Proximity labeling of dsRNA-binding-deficient ADAR1 p110 in poly(I:C)-transfected human Flp-In T-REx 293 cells

BirA*-tagged ADAR1 p110 carrying the EAA mutations, which abolish double-stranded RNA binding, was expressed in human Flp-In T-REx 293 cells. Its biotinylated neighbours were purified on streptavidin and compared with those of BirA-GFP. Both lines were transfected with high-molecular-weight poly(I:C), a synthetic dsRNA that mimics viral infection.

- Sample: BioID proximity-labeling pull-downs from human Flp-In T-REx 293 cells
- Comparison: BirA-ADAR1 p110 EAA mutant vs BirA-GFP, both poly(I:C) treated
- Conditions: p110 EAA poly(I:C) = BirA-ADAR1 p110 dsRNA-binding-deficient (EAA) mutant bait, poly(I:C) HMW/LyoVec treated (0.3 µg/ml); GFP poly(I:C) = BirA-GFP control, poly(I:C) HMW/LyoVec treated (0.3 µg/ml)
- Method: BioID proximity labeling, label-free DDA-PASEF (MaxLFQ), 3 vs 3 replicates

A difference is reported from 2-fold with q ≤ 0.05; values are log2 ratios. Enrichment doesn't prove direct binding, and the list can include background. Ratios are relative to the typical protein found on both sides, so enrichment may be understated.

Of 738 proteins compared, 67 were enriched.

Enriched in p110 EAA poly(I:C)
gene	log2 ratio	q
ADAR	+6.5	2e-07
TOX4	+2.1	2e-05
SAP30BP	+1.6	0.0001
ZFR	+1.5	8e-05
PPP1R10	+1.4	0.0001
GTF2A1	+1.3	0.0004
CIC	+1.2	0.0005
SAFB2	+1.2	0.0002
PML	+1.1	0.002
TRIM28	+1.1	0.001
RBM33	+1.1	0.002
XAB2	+1.1	0.0006
ARID3B	+1.1	0.005
MGA	+1.1	0.002
ZBTB33	+1.0	0.0008
SUPT5H	+1.0	0.0008
CHD8	+1.0	0.002
MED1	+1.0	0.002
DDX10	+1.0	0.001
ZNF318	+1.0	0.0005
TRA2B	+1.0	0.01

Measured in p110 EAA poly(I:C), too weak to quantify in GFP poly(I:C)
gene	replicates detected
TRIR	3/3
RPL11	3/3
KIF20B	3/3
CBX1	3/3
RNF113A	3/3
NSD1	3/3
USP24	3/3
PNISR	3/3
CFDP1	3/3
CCNK	3/3
CRNKL1	3/3
ZNHIT6	3/3
HDGFL2	3/3
POP1	3/3
PRCC	3/3
TADA3	3/3
POM121C	3/3
ANP32E	3/3
ZBTB9	3/3
BRCA1	3/3
NCBP3	3/3
DHX38	3/3
TAF1	3/3
NOL11	3/3
SRCAP	3/3
ZCCHC8	3/3
PPM1G	3/3
ZNF281	3/3
PSME3IP1	3/3
RAD21	3/3
SLU7	3/3
PRPF4	3/3
DGCR8	3/3
ZNF148	3/3
ELOA	3/3
SRRM1	3/3
NPAT	3/3
ZRANB2	3/3
WDR36	3/3
ZNF830	3/3
NVL	3/3
SETX	3/3
CWF19L1	3/3
GPKOW	3/3
WDR43	3/3
NIPBL	3/3

Apart from the bait, the enriched proteins are mostly nuclear regulators of transcription and chromatin. They include TOX4, PPP1R10, the transcription factor IIA subunit GTF2A1, capicua (CIC), MED1, SPT5, NSD1 and PML, alongside splicing factors such as XAB2, CRNKL1 and TRA2B.